## Equus caballus DHRS7, Dehydrogenase/reductase 7

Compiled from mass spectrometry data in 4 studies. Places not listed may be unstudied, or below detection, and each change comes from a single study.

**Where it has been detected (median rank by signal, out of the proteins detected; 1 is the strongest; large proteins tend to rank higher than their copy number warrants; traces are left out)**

- common digital extensor tendon — rank 790 of 3800 (1 study)
- superficial digital flexor tendon — rank 870 of 4600 (1 study)
- deep digital flexor tendon — rank 830 of 3900 (1 study)
- endometrium — rank 1100 of 2000 (1 study)
- right atrium — rank 1700 of 4800 (1 study)
- right ventricle — rank 1800 of 4600 (1 study)
- left atrium — rank 1900 of 4500 (1 study)
- myofibroblasts — rank 1600 of 3200 (1 study)
- left ventricle — rank 2000 of 4500 (1 study)